Title: GLYMA_12G172500, Aquaporin PIP2-5 in Glycine max [A0A0R0H6W8]

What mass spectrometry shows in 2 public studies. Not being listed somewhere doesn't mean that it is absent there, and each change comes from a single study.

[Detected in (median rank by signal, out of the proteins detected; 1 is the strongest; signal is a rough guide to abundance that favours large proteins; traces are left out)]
- radicle  rank 1000 of 3100 (1 study)

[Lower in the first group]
- first trifoliate leaves of soybean (Williams 82) seedlings grown hydroponically | low phosphate vs high phosphate | 2.8× (n=3)
- radicles of germinating soybean seeds | 50 mM CaCl2 vs water | 3.5× (n=3)